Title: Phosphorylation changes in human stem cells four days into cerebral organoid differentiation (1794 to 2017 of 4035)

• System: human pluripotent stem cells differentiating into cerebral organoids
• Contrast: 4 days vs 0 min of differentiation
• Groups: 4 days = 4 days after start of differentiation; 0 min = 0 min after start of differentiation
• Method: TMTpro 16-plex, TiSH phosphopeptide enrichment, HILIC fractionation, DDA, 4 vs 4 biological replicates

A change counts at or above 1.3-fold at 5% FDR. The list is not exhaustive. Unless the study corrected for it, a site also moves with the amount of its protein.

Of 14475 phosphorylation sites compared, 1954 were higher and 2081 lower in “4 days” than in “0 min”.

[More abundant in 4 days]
Gene	Residue	Accession	Name	Fold	Same direction in
ZNF521	S1104	Q96K83	Zinc finger protein 521	1.7-fold	3/3
MAP1B	S1915	P46821	Microtubule-associated protein 1B	1.7-fold	4/4
PPP1R18	S368	Q6NYC8	Phostensin	1.7-fold	4/4
GBF1	S1319	Q92538	Golgi-specific brefeldin A-resistance guanine nucleotide exchange factor 1	1.7-fold	4/4
SREK1	S427	Q8WXA9	Splicing regulatory glutamine/lysine-rich protein 1	1.7-fold	4/4
EXOC2	S431	Q96KP1	Exocyst complex component 2	1.7-fold	3/3
ARID4B	S527	Q4LE39	AT-rich interactive domain-containing protein 4B	1.7-fold	3/3
EIF4G1	S1238	Q04637	Eukaryotic translation initiation factor 4 gamma 1	1.7-fold	4/4
RSRC2	S85	Q7L4I2	Arginine/serine-rich coiled-coil protein 2	1.7-fold	4/4
CASKIN1	S787	Q8WXD9	Caskin-1	1.7-fold	4/4
PPA2	S317	Q9H2U2	Inorganic pyrophosphatase 2, mitochondrial	1.7-fold	4/4
NAP1L1	T62	P55209	Nucleosome assembly protein 1-like 1	1.7-fold	4/4
RAD9A	S328	Q99638	Cell cycle checkpoint control protein RAD9A	1.7-fold	3/3
FRMD6	S544	Q96NE9	FERM domain-containing protein 6	1.7-fold	4/4
BLTP3B	S414	A0JNW5	Bridge-like lipid transfer protein family member 3B	1.7-fold	2/2
H1-4	S55	P10412	Histone H1.4	1.7-fold	2/2
BCL7C	S97	Q8WUZ0	B-cell CLL/lymphoma 7 protein family member C	1.7-fold	3/3
CCDC177	S209	Q9NQR7	Coiled-coil domain-containing protein 177	1.7-fold	4/4
TMPO	T160	P42167	Lamina-associated polypeptide 2, isoforms beta/gamma	1.7-fold	4/4
PCNX3	S287	Q9H6A9	Pecanex-like protein 3	1.7-fold	3/3
RSBN1	S91	Q5VWQ0	Round spermatid basic protein 1	1.7-fold	4/4
SALL3	S919	Q9BXA9	Sal-like protein 3	1.7-fold	4/4
CD99	S168	P14209	CD99 antigen	1.7-fold	4/4
HNRNPA1	S6	P09651	Heterogeneous nuclear ribonucleoprotein A1	1.7-fold	4/4
ZNF280C	S80	Q8ND82	Zinc finger protein 280C	1.7-fold	3/3
KIAA1671	S508	Q9BY89	Uncharacterized protein KIAA1671	1.7-fold	3/3
MAP3K2	S153	Q9Y2U5	Mitogen-activated protein kinase kinase kinase 2	1.7-fold	3/3
NASP	S480	P49321	Nuclear autoantigenic sperm protein	1.7-fold	4/4
PAK2	S141	Q13177	Serine/threonine-protein kinase PAK 2	1.7-fold	4/4
KLC1	S162	Q07866	Kinesin light chain 1	1.7-fold	4/4
ZBTB37	S328	Q5TC79	Zinc finger and BTB domain-containing protein 37	1.7-fold	3/3
RP13-360B22.2	S71	Q9H617	Transmembrane protein 164	1.7-fold	2/2
SRSF4	S431	Q08170	Serine/arginine-rich splicing factor 4	1.7-fold	4/4
NCOA2	S699	Q15596	Nuclear receptor coactivator 2	1.7-fold	3/3
BCL7A	S114	Q4VC05	B-cell CLL/lymphoma 7 protein family member A	1.7-fold	3/3
NCOA5	T379	Q9HCD5	Nuclear receptor coactivator 5	1.7-fold	2/2
DDX59	S160	Q5T1V6	Probable ATP-dependent RNA helicase DDX59	1.7-fold	2/2
RSBN1	S93	Q5VWQ0	Round spermatid basic protein 1	1.7-fold	4/4
DOCK7	S888	Q96N67	Dedicator of cytokinesis protein 7	1.7-fold	3/3
MYO18A	S140	Q92614	Unconventional myosin-XVIIIa	1.7-fold	4/4
TMEM88	S145	Q6PEY1	Transmembrane protein 88	1.7-fold	3/3
NXF1	S111	Q9UBU9	Nuclear RNA export factor 1	1.7-fold	3/3
KHDRBS1	S58	Q07666	KH domain-containing, RNA-binding, signal transduction-associated protein 1	1.7-fold	4/4
ZKSCAN1	S13	P17029	Zinc finger protein with KRAB and SCAN domains 1	1.7-fold	4/4
MAP1B	S1785	P46821	Microtubule-associated protein 1B	1.7-fold	4/4
NCOA6	S1809	Q14686	Nuclear receptor coactivator 6	1.7-fold	4/4
CHD7	S557	Q9P2D1	Chromodomain-helicase-DNA-binding protein 7	1.7-fold	4/4
RTN1	T300	Q16799	Reticulon	1.7-fold	3/3
CFL1	S3	P23528	Cofilin-1	1.7-fold	4/4
ERRFI1	S369	Q9UJM3	ERBB receptor feedback inhibitor 1	1.7-fold	4/4
RASSF8	T131	Q8NHQ8	Ras association domain-containing protein 8	1.7-fold	3/3
N4BP1	S288	O75113	NEDD4-binding protein 1	1.7-fold	4/4
PHF6	S155	Q8IWS0	PHD finger protein 6	1.7-fold	4/4
ARHGEF2	S645	Q92974	Rho guanine nucleotide exchange factor 2	1.7-fold	3/3
TOP2B	S1413	Q02880	DNA topoisomerase 2-beta	1.7-fold	4/4
SIK3	T469	Q9Y2K2	Serine/threonine-protein kinase SIK3	1.7-fold	4/4
GRIP1	S43	Q9Y3R0	Glutamate receptor-interacting protein 1	1.7-fold	4/4
GBF1	S1790	Q92538	Golgi-specific brefeldin A-resistance guanine nucleotide exchange factor 1	1.7-fold	3/3
ZNF580	S15	Q9UK33	Zinc finger protein 580	1.7-fold	3/3
ZKSCAN8	S193	Q15776	Zinc finger protein with KRAB and SCAN domains 8	1.7-fold	4/4
USP42	S1133	Q9H9J4	Ubiquitin carboxyl-terminal hydrolase 42	1.7-fold	4/4
NES	T1003	P48681	Nestin	1.7-fold	4/4
CTNNB1	S552	P35222	Catenin beta-1	1.7-fold	4/4
ZNF608	S964	Q9ULD9	Zinc finger protein 608	1.7-fold	4/4
TATDN2	S51	Q93075	3'-5' RNA nuclease TATDN2	1.7-fold	4/4
PMS2	S436	P54278	Mismatch repair endonuclease PMS2	1.7-fold	2/2
ZCCHC8	S424	Q6NZY4	Zinc finger CCHC domain-containing protein 8	1.7-fold	2/2
EPB41L4A	S389	Q9HCS5	Band 4.1-like protein 4A	1.7-fold	3/3
PPP2R5E	S32	Q16537	Serine/threonine-protein phosphatase 2A 56 kDa regulatory subunit epsilon isoform	1.7-fold	3/3
FAM53B	S167	Q14153	Protein FAM53B	1.7-fold	3/3
CCAR2	S626	Q8N163	Cell cycle and apoptosis regulator protein 2	1.7-fold	4/4
NEO1	T1404	Q92859	Neogenin	1.7-fold	2/2
TNS3	S941	Q68CZ2	Tensin-3	1.7-fold	4/4
SRRM1	S10	Q8IYB3	Serine/arginine repetitive matrix protein 1	1.7-fold	4/4
FARP1	T24	Q9Y4F1	FERM, RhoGEF and pleckstrin domain-containing protein 1	1.7-fold	4/4
RBMX	S352	P38159	RNA-binding motif protein, X chromosome	1.7-fold	4/4
PRKAB1	S24	Q9Y478	5'-AMP-activated protein kinase subunit beta-1	1.7-fold	4/4
PALLD	S1121	Q8WX93	Palladin	1.7-fold	4/4
ZNF219	T257	Q9P2Y4	Zinc finger protein 219	1.7-fold	4/4
AFF4	S487	Q9UHB7	AF4/FMR2 family member 4	1.7-fold	2/2
NACAD	S1298	O15069	NAC-alpha domain-containing protein 1	1.7-fold	2/2
AKAP13	S1565	Q12802	A-kinase anchor protein 13	1.6-fold	4/4
CENPV	S45	Q7Z7K6	Centromere protein V	1.6-fold	4/4
THRAP3	T953	Q9Y2W1	Thyroid hormone receptor-associated protein 3	1.6-fold	2/2
FAM117A	T299	Q9C073	Protein FAM117A	1.6-fold	4/4
NCK1	S85	P16333	SH2/SH3 adapter protein NCK1	1.6-fold	4/4
BAZ1A	T731	Q9NRL2	Bromodomain adjacent to zinc finger domain protein 1A	1.6-fold	4/4
LUZP1	T958	Q86V48	Leucine zipper protein 1	1.6-fold	4/4
CHD4	T1653	Q14839	Chromodomain-helicase-DNA-binding protein 4	1.6-fold	4/4
FAM131B	S117	Q86XD5	Protein FAM131B	1.6-fold	2/2
CEP170	T487	Q5SW79	Centrosomal protein of 170 kDa	1.6-fold	2/2
DPYSL5	T514	Q9BPU6	Dihydropyrimidinase-related protein 5	1.6-fold	3/3
FLNA	S2414	P21333	Filamin-A	1.6-fold	3/3
RBM12B	S798	Q8IXT5	RNA-binding protein 12B	1.6-fold	4/4
FARP1	S433	Q9Y4F1	FERM, RhoGEF and pleckstrin domain-containing protein 1	1.6-fold	4/4
PPA2	S316	Q9H2U2	Inorganic pyrophosphatase 2, mitochondrial	1.6-fold	4/4
SHC1	S139	P29353	SHC-transforming protein 1	1.6-fold	4/4
AGAP1	S339	Q9UPQ3	Arf-GAP with GTPase, ANK repeat and PH domain-containing protein 1	1.6-fold	3/3
BAZ1B	S1342	Q9UIG0	Tyrosine-protein kinase BAZ1B	1.6-fold	4/4
SYNE2	T6365	Q8WXH0	Nesprin-2	1.6-fold	4/4
PPP2R5D	S573	Q14738	Serine/threonine-protein phosphatase 2A 56 kDa regulatory subunit delta isoform	1.6-fold	4/4
HDGF	S133	P51858	Hepatoma-derived growth factor	1.6-fold	4/4
FOXP4	S554	Q8IVH2	Forkhead box protein P4	1.6-fold	4/4
CENPI	S284	Q92674	Centromere protein I	1.6-fold	4/4
CEP170	S359	Q5SW79	Centrosomal protein of 170 kDa	1.6-fold	4/4
LUZP1	S574	Q86V48	Leucine zipper protein 1	1.6-fold	4/4
MAP1B	S1389	P46821	Microtubule-associated protein 1B	1.6-fold	4/4
RBMX	S88	P38159	RNA-binding motif protein, X chromosome	1.6-fold	4/4
AFF4	S814	Q9UHB7	AF4/FMR2 family member 4	1.6-fold	4/4
ZBTB21	S345	Q9ULJ3	Zinc finger and BTB domain-containing protein 21	1.6-fold	3/3
CD2BP2	S49	O95400	CD2 antigen cytoplasmic tail-binding protein 2	1.6-fold	4/4
CPSF7	S191	Q8N684	Cleavage and polyadenylation specificity factor subunit 7	1.6-fold	2/2

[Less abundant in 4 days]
Symbol	Site	Accession	Protein name	Fold	Same direction in
PRKCQ	S640	A0A087X0I9	Protein kinase C	1.7-fold	4/4
DEPTOR	S265	Q8TB45	DEP domain-containing mTOR-interacting protein	1.7-fold	2/2
MAST2	S66	Q6P0Q8	Microtubule-associated serine/threonine-protein kinase 2	1.7-fold	3/3
TERF1	T371	P54274	Telomeric repeat-binding factor 1	1.7-fold	4/4
AFDN	S1455	P55196	Afadin	1.7-fold	4/4
USP32	S1372	Q8NFA0	Ubiquitin carboxyl-terminal hydrolase	1.7-fold	4/4
MAP4	T571	P27816	Microtubule-associated protein	1.7-fold	4/4
NOPCHAP1	S178	Q8N5I9	NOP protein chaperone 1	1.7-fold	4/4
ARHGEF5	S978	Q12774	Rho guanine nucleotide exchange factor 5	1.7-fold	2/2
CEP170B	S773	J3KQR7	Centrosomal protein of 170 kDa protein B	1.7-fold	3/3
MIS18BP1	T147	Q6P0N0	Mis18-binding protein 1	1.7-fold	4/4
BEND3	S356	Q5T5X7	BEN domain-containing protein 3	1.7-fold	3/3
CAMKV	T435	Q8NCB2	CaM kinase-like vesicle-associated protein	1.7-fold	4/4
MIS18BP1	S135	Q6P0N0	Mis18-binding protein 1	1.7-fold	4/4
MTREX	S40	P42285	Exosome RNA helicase MTR4	1.7-fold	4/4
CEBPZ	S149	Q03701	CCAAT/enhancer-binding protein zeta	1.7-fold	3/3
AKAP1	T533	Q92667	A-kinase anchor protein 1, mitochondrial	1.7-fold	3/3
CLK2	S50	P49760	Dual specificity protein kinase CLK2	1.7-fold	4/4
RRBP1	S573	Q9P2E9	Ribosome-binding protein 1	1.7-fold	4/4
CC2D1A	S239	Q6P1N0	Coiled-coil and C2 domain-containing protein 1A	1.7-fold	4/4
PRAG1	S745	Q86YV5	Inactive tyrosine-protein kinase PRAG1	1.7-fold	4/4
LRRFIP1	S714	Q32MZ4	Leucine-rich repeat flightless-interacting protein 1	1.7-fold	4/4
FAM83B	S869	Q5T0W9	Protein FAM83B	1.7-fold	4/4
DDX24	S287	Q9GZR7	ATP-dependent RNA helicase DDX24	1.7-fold	4/4
PSIP1	S526	O75475	PC4 and SFRS1-interacting protein	1.7-fold	4/4
ZNF93	T616	P35789	Zinc finger protein 93	1.7-fold	2/2
SHISA3	S154	A0PJX4	Protein shisa-3 homolog	1.7-fold	2/2
JARID2	S98	Q92833	Protein Jumonji	1.7-fold	2/2
NCOA7	S384	Q8NI08	Nuclear receptor coactivator 7	1.7-fold	3/3
ANKLE2	S268	Q86XL3	Ankyrin repeat and LEM domain-containing protein 2	1.7-fold	4/4
TMX2	S288	Q9Y320	Thioredoxin-related transmembrane protein 2	1.7-fold	4/4
RAP1GAP	S484	P47736	Rap1 GTPase-activating protein 1	1.7-fold	2/2
SRRM2	S248	Q9UQ35	Serine/arginine repetitive matrix protein 2	1.7-fold	2/2
TMSB4X	S2	P62328	Thymosin beta-4	1.7-fold	4/4
PRR36	S251	Q9H6K5	Proline-rich protein 36	1.7-fold	4/4
POLR1G	S172	O15446	DNA-directed RNA polymerase I subunit RPA34	1.7-fold	4/4
SRRM2	S1014	Q9UQ35	Serine/arginine repetitive matrix protein 2	1.7-fold	4/4
MAGI1	T1310	Q96QZ7	Membrane-associated guanylate kinase, WW and PDZ domain-containing protein 1	1.7-fold	4/4
FAM169A	S447	Q9Y6X4	Soluble lamin-associated protein of 75 kDa	1.7-fold	4/4
SEPTIN9	T142	Q9UHD8	Septin-9	1.7-fold	4/4
AFDN	T566	P55196	Afadin	1.7-fold	4/4
PPM1J	S25	Q5JR12	Protein phosphatase 1J	1.7-fold	2/2
FOXO1	S470	Q12778	Forkhead box protein O1	1.7-fold	4/4
CHTF18	S225	Q8WVB6	Chromosome transmission fidelity protein 18 homolog	1.7-fold	4/4
WDR75	S796	Q8IWA0	WD repeat-containing protein 75	1.7-fold	4/4
TBC1D10B	T135	Q4KMP7	TBC1 domain family member 10B	1.7-fold	3/3
GPATCH8	T293	Q9UKJ3	G patch domain-containing protein 8	1.7-fold	2/2
PLEC	S1435	Q15149	Plectin	1.7-fold	4/4
IRS2	S1162	Q9Y4H2	Insulin receptor substrate 2	1.7-fold	2/2
ARFGEF3	S1741	Q5TH69	Brefeldin A-inhibited guanine nucleotide-exchange protein 3	1.7-fold	4/4
KIF1A	S1094	Q12756	Kinesin-like protein KIF1A	1.7-fold	4/4
RNF26	S335	Q9BY78	E3 ubiquitin-protein ligase RNF26	1.7-fold	2/2
PSIP1	T141	O75475	PC4 and SFRS1-interacting protein	1.7-fold	4/4
CDC25C	S168	P30307	M-phase inducer phosphatase 3	1.7-fold	3/3
MFF	T137	Q9GZY8	Mitochondrial fission factor	1.7-fold	4/4
CEP170B	S620	J3KQR7	Centrosomal protein of 170 kDa protein B	1.7-fold	4/4
L1TD1	S143	Q5T7N2	LINE-1 type transposase domain-containing protein 1	1.7-fold	3/3
ESF1	S153	Q9H501	ESF1 homolog	1.7-fold	4/4
TRIP4	S142	Q15650	Activating signal cointegrator 1	1.7-fold	4/4
ZDHHC5	S409	Q9C0B5	Palmitoyltransferase ZDHHC5	1.7-fold	4/4
BCOR	S423	Q6W2J9	BCL-6 corepressor	1.7-fold	3/3
CDCA3	S87	Q99618	Cell division cycle-associated protein 3	1.7-fold	4/4
CLSPN	S821	Q9HAW4	Claspin	1.7-fold	3/3
RAD18	S158	Q9NS91	E3 ubiquitin-protein ligase RAD18	1.7-fold	4/4
ARHGAP21	S616	Q5T5U3	Rho GTPase-activating protein 21	1.7-fold	4/4
TNIK	T581	Q9UKE5	TRAF2 and NCK-interacting protein kinase	1.7-fold	4/4
SLC44A2	T14	Q8IWA5	Choline transporter-like protein 2	1.7-fold	4/4
ORC2	T226	Q13416	Origin recognition complex subunit 2	1.7-fold	4/4
PRR5-ARHGAP8	S555	B1AHC3	Rho GTPase-activating protein 8	1.7-fold	3/3
ADGRG2	S1010	Q8IZP9	Adhesion G-protein coupled receptor G2	1.7-fold	2/2
MKI67	S1071	P46013	Proliferation marker protein Ki-67	1.7-fold	4/4
VIMP	S117	A0A182DWI4	Selenoprotein S	1.7-fold	3/3
THOC2	S1393	Q8NI27	THO complex subunit 2	1.7-fold	3/3
FAM178A	S43	A0A3B3IRS8	Protein FAM178A	1.7-fold	3/3
HMGA1	T78	P17096	High mobility group protein HMG-I/HMG-Y	1.7-fold	4/4
LUZP1	S423	Q86V48	Leucine zipper protein 1	1.7-fold	4/4
WDR91	S256	A4D1P6	WD repeat-containing protein 91	1.7-fold	4/4
TTF1	T115	Q15361	Transcription termination factor 1	1.7-fold	4/4
ANK2	S1858	Q01484	Ankyrin-2	1.7-fold	4/4
SRRM1	S207	Q8IYB3	Serine/arginine repetitive matrix protein 1	1.7-fold	4/4
DNTTIP2	T341	Q5QJE6	Deoxynucleotidyltransferase terminal-interacting protein 2	1.7-fold	4/4
DENND4B	S953	O75064	DENN domain-containing protein 4B	1.7-fold	2/2
MTCL1	S756	Q9Y4B5	Microtubule cross-linking factor 1	1.7-fold	3/3
TJP1	T354	Q07157	Tight junction protein ZO-1	1.7-fold	4/4
GIGYF1	S148	O75420	GRB10-interacting GYF protein 1	1.7-fold	2/2
C2CD5	S260	Q86YS7	C2 domain-containing protein 5	1.7-fold	4/4
TCOF1	T1270	Q13428	Treacle protein	1.7-fold	4/4
POLR3G	T133	O15318	DNA-directed RNA polymerase III subunit RPC7	1.7-fold	4/4
COBLL1	S998	Q53SF7	Cordon-bleu protein-like 1	1.7-fold	4/4
NAV1	S145	Q8NEY1	Neuron navigator 1	1.7-fold	3/3
DNTTIP2	T433	Q5QJE6	Deoxynucleotidyltransferase terminal-interacting protein 2	1.7-fold	3/3
RAB34	S244	Q9BZG1	Ras-related protein Rab-34	1.7-fold	3/3
PKP3	S180	Q9Y446	Plakophilin-3	1.7-fold	3/3
LRBA	S10	P50851	Lipopolysaccharide-responsive and beige-like anchor protein	1.7-fold	4/4
LRBA	S3	P50851	Lipopolysaccharide-responsive and beige-like anchor protein	1.7-fold	2/2
FGD6	S515	Q6ZV73	FYVE, RhoGEF and PH domain-containing protein 6	1.7-fold	3/3
HMGA1	T39	P17096	High mobility group protein HMG-I/HMG-Y	1.7-fold	3/3
PRRC2C	S2143	Q9Y520	Protein PRRC2C	1.7-fold	4/4
LMNA	S390	P02545	Prelamin-A/C	1.7-fold	4/4
PSIP1	S171	O75475	PC4 and SFRS1-interacting protein	1.7-fold	3/3
WDR62	S1144	O43379	WD repeat-containing protein 62	1.7-fold	4/4
JMJD1C	S448	A0A1W2PNZ9	Probable JmjC domain-containing histone demethylation protein 2C	1.7-fold	2/2
ARHGEF5	S1405	Q12774	Rho guanine nucleotide exchange factor 5	1.7-fold	2/2
CENPC	S684	Q03188	Centromere protein C	1.7-fold	3/3
DSP	S22	P15924	Desmoplakin	1.7-fold	3/3
PKN2	T124	Q16513	Serine/threonine-protein kinase N2	1.7-fold	2/2
HERC1	S2422	Q15751	Probable E3 ubiquitin-protein ligase HERC1	1.7-fold	3/3
BUB1B	S543	O60566	Mitotic checkpoint serine/threonine-protein kinase BUB1 beta	1.7-fold	4/4
NHERF1	S291	O14745	Na(+)/H(+) exchange regulatory cofactor NHE-RF1	1.7-fold	4/4
CLCC1	S438	Q96S66	Chloride channel CLIC-like protein 1	1.7-fold	3/3
MKI67	T858	P46013	Proliferation marker protein Ki-67	1.7-fold	3/3
MAGI1	S1283	Q96QZ7	Membrane-associated guanylate kinase, WW and PDZ domain-containing protein 1	1.7-fold	3/3